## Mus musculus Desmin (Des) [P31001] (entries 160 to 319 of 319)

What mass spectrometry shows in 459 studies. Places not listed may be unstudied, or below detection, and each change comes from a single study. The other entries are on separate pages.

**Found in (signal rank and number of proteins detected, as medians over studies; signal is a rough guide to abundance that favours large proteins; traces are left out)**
- calvarial osteoblasts  rank 3100 of 4800 (1 study)
- spermatocytes  rank 3800 of 7000 (1 study)
- neural retina  rank 3600 of 6200 (2 studies, 3100 to 4000)
- gastric epithelial cells  rank 3100 of 4400 (1 study)
- spleen B cells  rank 3400 of 5300 (1 study)
- CD8+ T cells  rank 3900 of 7100 (3 studies, 1100 to 4400)
- prefrontal cortex  rank 3700 of 6300 (2 studies, 3500 to 3900)
- hepatoma cells  rank 4300 of 8600 (1 study)
- fibroblasts  rank 4200 of 7900 (1 study)
- thalamus  rank 4500 of 8800 (1 study)
- IMG microglial cells  rank 4400 of 8300 (1 study)
- midbrain  rank 3500 of 5100 (1 study)
- NSC-34 cells  rank 3900 of 6300 (1 study)
- cultured microglia  rank 4200 of 7000 (1 study)
- N9 microglia  rank 4000 of 6300 (1 study)
- somites  rank 4500 of 7500 (1 study)
- splenic red pulp macrophages  rank 4300 of 6400 (1 study)
- anterior presomitic mesoderm  rank 4800 of 7500 (1 study)
- posterior presomitic mesoderm  rank 5100 of 7400 (1 study)

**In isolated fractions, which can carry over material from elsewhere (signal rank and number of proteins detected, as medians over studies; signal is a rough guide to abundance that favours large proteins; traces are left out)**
- prostate dorsolateral lobe, extracellular matrix  rank 1 of 1200 (1 study)
- C2C12 cells, nucleus  rank 5 of 5800 (1 study)
- urinary bladder, integral membranes  rank 4 of 1800 (1 study)
- skeletal muscle, insoluble fraction  rank 16 of 1800 (1 study)
- heart, decellularized extracellular matrix  rank 24 of 2600 (1 study)
- C2C12 myotubes, culture medium  rank 18 of 1200 (1 study)
- skeletal muscle, myofibrillar fraction  rank 31 of 1100 (1 study)
- triceps brachii muscle, soluble fraction  rank 27 of 720 (1 study)
- placenta, extracellular vesicles  rank 36 of 1200 (1 study)
- triceps brachii muscle, myofibrillar fraction  rank 25 of 460 (1 study)
- lung, nuclear extract  rank 100 of 7400 (1 study)
- spleen, integral membranes  rank 61 of 2200 (1 study)
- intestine, integral membranes  rank 91 of 1900 (1 study)
- skeletal muscle, integral membranes  rank 69 of 1100 (1 study)
- heart, integral membranes  rank 69 of 1100 (1 study)
- lung, insoluble fraction  rank 120 of 2000 (1 study)
- brown adipose tissue, mitochondria  rank 230 of 4300 (1 study)
- heart, mitochondria  rank 170 of 1900 (4 studies, 94 to 270)
- heart left ventricle, soluble fraction  rank 250 of 3800 (1 study)
- skeletal muscle, soluble fraction  rank 230 of 3100 (1 study)
- Engelbreth-Holm-Swarm sarcoma, extracellular matrix  rank 180 of 1600 (1 study)
- brain microvessels, microvascular fragments  rank 420 of 9100 (1 study)
- pancreas, extracellular matrix-enriched fraction  rank 150 of 1200 (1 study)
- lung, soluble fraction  rank 190 of 1900 (1 study)
- heart, amyloid fibrils  rank 77 of 310 (1 study)
- Matrigel, extracellular matrix  rank 100 of 460 (1 study)
- heart, membranes  rank 310 of 3800 (2 studies, 180 to 430)
- small intestine, extracellular vesicles  rank 180 of 900 (1 study)
- kidney, nuclear extract  rank 580 of 7200 (1 study)
- striatum, synaptosomes  rank 650 of 7800 (1 study)
- gastrocnemius muscle, soluble fraction  rank 540 of 4300 (1 study)
- tail tendon, soluble fraction  rank 450 of 2600 (1 study)
- C2C12 cells, cytoplasm  rank 840 of 6900 (1 study)
- skeletal muscle, cytosol  rank 400 of 1500 (1 study)
- liver, nuclear extract  rank 900 of 6500 (1 study)
- pancreas, soluble fraction  rank 730 of 4000 (1 study)
- lung, integral membranes  rank 600 of 2200 (1 study)
- liver, extracellular matrix  rank 700 of 2800 (1 study)
- spinal cord, insoluble fraction  rank 880 of 3800 (1 study)
- lung, extracellular vesicles  rank 1100 of 3600 (1 study)
- gonadal white adipocytes, culture medium  rank 1600 of 6900 (1 study)

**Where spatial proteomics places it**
- plasma membrane  liver

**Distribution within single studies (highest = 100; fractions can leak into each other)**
- mesangial cells 100, podocytes 16, glomerular endothelial cells 3
- heart 100, skeletal muscle 74, spleen 48, lung 35, down to cerebellum 23
- kidney 100, liver 72, brain 37
- intestinal smooth muscle 100, intestinal crypt (Paneth cell-enriched) 6, intestinal villus 3
- microglia 100, cultured microglia 39
- kidney 100, liver 80, brain 33
- heart 100, large intestine 74, stomach 72, skeletal muscle 71, down to bone marrow 1

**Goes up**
- DSS-induced colitis vs healthy control — colon of adult C57BL/6 mice — 1.5x (n=2)
- DSS colitis day 80 vs healthy — decellularized extracellular matrix of colon from mice — 4.3x (n=5)
- CYLD-deficient vs wild-type, day 3 of reprogramming — mouse embryonic fibroblasts and early iPSC colonies during reprogramming with Yamanaka factors — 4.8x (n=3)
- serum/LIF steady state vs 2iL ground state — mouse E14Tg2a embryonic stem cells — quantified only in SL steady state (n=3)
- 2iL to serum/LIF for 7 days vs 2iL — mouse E14Tg2a embryonic stem cells — quantified only in SL day 7 (n=3)
- 8 weeks high-fat diet vs 8 weeks regular chow — epididymal visceral white adipose tissue of mice — 3.3x (n=5)
- Bud23 knockout (Mck-Cre) vs Cre-negative littermate control — hearts of 26-day-old Bud23 fl/fl mice — 1.7x (n=3)
- heterozygous Chchd10 mutant knock-in vs wild type — heart tissue of mice — 2.3x (n=4)
- cardiac-specific Cox10 knockout vs wild type — heart of young mice — 1.4x (n=5)
- AAV wild-type Rbm20 vs PBS, in wild-type mice — hearts of mice — 1.5x (n=4)
- Rbm20-R636Q homozygous (DCM) vs wild type, both given PBS — hearts of mice — 1.8x (n=4)
- Rbm20 R636Q knock-in vs wild type — NP-40 soluble fraction of left ventricles of 14-17 week old mice — 1.4x (n=6)
- unilateral ureteral obstruction vs sham operation — kidney of adult mice — 16x (n=5)
- liver-specific Uox knockout vs control — kidney of mice with hepatocyte-specific Uox deletion and control mice — 1.9x (n=6)
- SEKI melanoma xenograft cachexia vs tumour-free controls, females — liver of BALB/c nude mice — 1.7x (n=2)
- SEKI melanoma xenograft cachexia vs tumour-free controls, males — liver of BALB/c nude mice — 1.9x (n=2)
- CCl4 vs olive oil control — liver of male C57BL/6 mice — 1.4x (n=3)
- advanced NASH (fibrotic) vs normal — liver of mice — 1.7x (n=8)
- high-fat diet vs regular chow diet, 6 months — liver of Ldlr-deficient mice — 2.6x (n=6)
- tirapazamine-resistant subline (kept in 5 µM tirapazamine) vs parental line — mouse MH22a hepatoma cells — 4.6x (n=3)
- ERK inhibitor (24 h) vs DMSO — primary myoblasts isolated from mouse gastrocnemius muscle and expanded in culture — 3.8x (n=3)
- treated vs untreated — proximal colon of mice — 1.8x (n=8)
- Pkp2 conditional knockout vs control — right ventricle of mice — 1.4x (n=5)
- round spermatids vs late diplotene spermatocytes — sorted male germ cells from mouse testis — 2.5x (n=3)
- 4 weeks vs 1 week of age — spleen of C57BL/6J mice — 1.7x (n=10)
- human aromatase overexpression (AROM+) vs wild type — testis of 11-month-old male mice — 4.8x (n=3)
- NHWD870 (4 mg/kg, 3 weeks) vs untreated — testis of six-week-old male C57 mice — 1.4x (n=3)

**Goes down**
- high-fat diet vs normal chow diet — aorta arch of adult male Ldlr-/- mice — 1.6x (n=5)
- high-fat diet vs regular chow diet, 6 months — aorta of Ldlr-deficient mice — 1.7x (n=4)
- MYCi361 vs untreated, both activated — primary B cells from mouse lymph nodes — 2x (n=3)
- anti-CD40 + IL-4 (40 h) vs naive — B cells purified from lymph nodes of adult C57BL/6 mice — 2.2x (n=3)
- anti-IgM + anti-CD40 (40 h) vs naive — B cells purified from lymph nodes of adult C57BL/6 mice — 2.1x (n=3)
- anti-IgM + anti-CD40 + IL-4 (40 h) vs naive — B cells purified from lymph nodes of adult C57BL/6 mice — 2.4x (n=3)
- anti-IgM + IL-4 (40 h) vs naive — B cells purified from lymph nodes of adult C57BL/6 mice — 3.4x (n=3)
- sorafenib vs DMSO — C2C12 mouse myotubes — 1.7x (n=3)
- Usp30 knockout vs wild type, both restimulated with anti-CD3 for 4.5 h — in vitro activated cytotoxic T lymphocytes from mouse, maintained in IL-2 — 1.7x (n=4)
- Usp30 knockout vs wild type, both restimulated with anti-CD3 for 4.5 h plus cycloheximide — in vitro activated cytotoxic T lymphocytes from mouse, maintained in IL-2 — 1.6x (n=4)
- day 3 vs day 0 of reprogramming, wild-type — mouse embryonic fibroblasts and early iPSC colonies during reprogramming with Yamanaka factors — 3.5x (n=3)
- 2i + LIF medium vs serum + LIF medium — 46C mouse embryonic stem cells — 1.6x (n=2)
- RDEB vs wild type, 10 weeks old — forepaws of mice — 2.4x (n=3)
- Ssbp1 knockout vs control — ultrapure mitochondria isolated from hearts of 17-week-old mice — 1.5x (n=5)
- 4 weeks vs 1 week of age — liver of C57BL/6J mice — 2x (n=10)
- 32 °C vs 37 °C, both in 350 mOsm/l medium — quiescent primary lung fibroblasts from mice, grown to confluence in culture — 1.7x (n=2)
- 24 h 2D culture of primary hepatocytes vs whole liver — primary hepatocytes isolated from liver of adult male C57BL/6NTac mice and 2D-cultured vs liver of adult male C57BL/6NTac mice — 7x (n=8)
- homozygous R349P desmin knock-in vs wild type, type I fibers — laser-microdissected type I fibers of soleus and tibialis anterior muscle from mice — 10x (n=3)
- homozygous R349P desmin knock-in vs wild type, type IIa fibers — laser-microdissected type IIa fibers of soleus and tibialis anterior muscle from mice — 12x (n=3)

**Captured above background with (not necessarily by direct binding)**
- ECM enrichment vs non-enriched lysate — lung tissue of mice — 2x (n=6, technical repeats)

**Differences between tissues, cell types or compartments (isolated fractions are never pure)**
- MoVes vs small EVs — extracellular vesicles from mouse 4T1 breast cancer cells — 12x higher (n=3)
- MoVes vs large EVs — extracellular vesicles from mouse 4T1 breast cancer cells — 9.9x higher (n=3)
- brain capillary fraction vs whole brain lysate — Mus musculus — 3x higher (n=4)
- isolated brain endothelial cells vs full brain tissue — Mus musculus — 97x higher (n=4)
- GFP-positive interneurons vs GFP-negative cells, both sham — Mus musculus — 2.2x lower (n=6)
- cTECs vs mTECs — Mus musculus — 2x lower (n=3)
- distal vs proximal colon epithelium — Mus musculus — 1.6x higher (n=4)
- cranial vs spinal motor neurons, both untreated at 0 h — Mus musculus — 2.5x lower (n=2)
- crypt region (Paneth cell-enriched) vs smooth muscle — laser-capture microdissected regions of mouse small intestine — 18x lower (n=3)
- kidney vs brain — Mus musculus — 2.6x higher (n=2)
- kidney vs brain — Mus musculus — 3x higher (n=2)
- kidney vs liver, ZT4 — Mus musculus nuclear extract — 1.7x higher (n=3)
- kidney vs liver, ZT7 — Mus musculus nuclear extract — 2.1x higher (n=3)
- liver vs brain — Mus musculus — 1.9x higher (n=2)
- liver vs brain — Mus musculus — 2.4x higher (n=2)
- lung vs liver, ZT7 — Mus musculus nuclear extract — 4.8x higher (n=3)
- lung vs liver, ZT10 — Mus musculus nuclear extract — 13x higher (n=3)
- mesangial cells vs endothelial cells — Mus musculus — 31x higher (n=5)
- nucleus vs whole cell input — mouse neural stem cells — 1.6x higher (n=4)
- podocytes vs endothelial cells — Mus musculus — 4.8x higher (n=5)
- right atrium vs right ventricle — heart tissue of mice — 1.9x higher (n=3)
- type IIb vs type I fibers — myosin-heavy-chain-immunolabeled, laser-microdissected skeletal muscle fibers from soleus and tibialis anterior of wild-type mice — 2.5x lower (n=15)
- type IIx vs type I fibers — myosin-heavy-chain-immunolabeled, laser-microdissected skeletal muscle fibers from soleus and tibialis anterior of wild-type mice — 2.4x lower (n=13)
- epithelial cell-enriched fraction vs whole jejunum tissue — Mus musculus — 74x lower (n=9)

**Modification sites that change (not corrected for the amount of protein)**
- K108 ubiquitylation (GlyGly on lysine) (P31001): MuRF1 overexpression vs empty vector control — tibialis anterior muscle of adult C57BL/6 mice electroporated with plasmid — quantified only in MuRF1 overexpression (n=4)
- K286 ubiquitylation (GlyGly on lysine) (P31001): MuRF1 overexpression vs empty vector control — tibialis anterior muscle of adult C57BL/6 mice electroporated with plasmid — 2.5x higher (n=4)
- K296 ubiquitylation (GlyGly on lysine) (P31001): MuRF1 overexpression vs empty vector control — tibialis anterior muscle of adult C57BL/6 mice electroporated with plasmid — 1.9x higher (n=4)
- K298 ubiquitylation (GlyGly on lysine) (P31001): MuRF1 overexpression vs empty vector control — tibialis anterior muscle of adult C57BL/6 mice electroporated with plasmid — quantified only in MuRF1 overexpression (n=4)
- K308 ubiquitylation (GlyGly on lysine) (P31001): MuRF1 overexpression vs empty vector control — tibialis anterior muscle of adult C57BL/6 mice electroporated with plasmid — 2.7x higher (n=4)
- K406 ubiquitylation (GlyGly on lysine) (P31001): MuRF1 overexpression vs empty vector control — tibialis anterior muscle of adult C57BL/6 mice electroporated with plasmid — 2x higher (n=4)
- K448 ubiquitylation (GlyGly on lysine) (P31001): MuRF1 overexpression vs empty vector control — tibialis anterior muscle of adult C57BL/6 mice electroporated with plasmid — 2.1x higher (n=4)
- S25 phosphorylation (P31001): 450 mOsm/l medium vs 350 mOsm/l control, both at 37 °C — quiescent primary lung fibroblasts from mice, grown to confluence in culture — 1.7x lower (n=2)
- S25 phosphorylation (P31001): 32 °C vs 37 °C, both in 350 mOsm/l medium — quiescent primary lung fibroblasts from mice, grown to confluence in culture — 2.2x lower (n=2)
- S28 phosphorylation (P31001): ErbB2 knock-in with ERRα knockout vs wild type — hearts of 15-week-old male FVB mice — 2.5x lower (n=5)
- S28 phosphorylation (P31001): 450 mOsm/l medium vs 350 mOsm/l control, both at 37 °C — quiescent primary lung fibroblasts from mice, grown to confluence in culture — 1.5x lower (n=2)
- S31 phosphorylation (P31001): 450 mOsm/l medium vs 350 mOsm/l control, both at 37 °C — quiescent primary lung fibroblasts from mice, grown to confluence in culture — 1.7x lower (n=2)
- S31 phosphorylation (P31001): 32 °C vs 37 °C, both in 350 mOsm/l medium — quiescent primary lung fibroblasts from mice, grown to confluence in culture — 2.1x lower (n=2)
- S32 phosphorylation (P31001): ErbB2 knock-in with ERRα knockout vs wild type — hearts of 15-week-old male FVB mice — 2.7x lower (n=5)
- S343 phosphorylation (P31001): 32 °C vs 37 °C, both in 350 mOsm/l medium — quiescent primary lung fibroblasts from mice, grown to confluence in culture — 1.8x lower (n=2)
- S431 phosphorylation (P31001): 32 °C vs 37 °C, both in 350 mOsm/l medium — quiescent primary lung fibroblasts from mice, grown to confluence in culture — 3.2x lower (n=2)
- S60 phosphorylation (P31001): compound 258 (2 h) vs vehicle (2 h) — muscle bundles of mice — 2x higher (n=5)
- S68 phosphorylation (P31001): ErbB2 knock-in with ERRα knockout vs wild type — hearts of 15-week-old male FVB mice — 2.2x higher (n=5)
- S68 phosphorylation (P31001): 450 mOsm/l medium vs 350 mOsm/l control, both at 37 °C — quiescent primary lung fibroblasts from mice, grown to confluence in culture — 2.2x lower (n=2)
- S68 phosphorylation (P31001): 32 °C vs 37 °C, both in 350 mOsm/l medium — quiescent primary lung fibroblasts from mice, grown to confluence in culture — 5.7x lower (n=2)
- T59 phosphorylation (P31001): 32 °C vs 37 °C, both in 350 mOsm/l medium — quiescent primary lung fibroblasts from mice, grown to confluence in culture — 1.7x lower (n=2)